Title: KRT2 (IF rod domain-containing protein), Equus caballus

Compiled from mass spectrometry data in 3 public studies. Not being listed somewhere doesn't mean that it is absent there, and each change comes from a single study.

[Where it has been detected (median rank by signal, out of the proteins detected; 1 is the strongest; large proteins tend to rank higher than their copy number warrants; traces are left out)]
• articular cartilage — #79 of 3000 (1 study)
• deep digital flexor tendon — #470 of 3900 (1 study)
• superficial digital flexor tendon — #820 of 4600 (1 study)
• common digital extensor tendon — #930 of 3800 (1 study)
• left atrium — #1200 of 3100 (1 study)
• left ventricle — #1100 of 2700 (1 study)
• right atrium — #1400 of 3000 (1 study)

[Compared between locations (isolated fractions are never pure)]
• Equus caballus | deep digital flexor tendon vs common digital extensor tendon | 2.2x higher (n=19)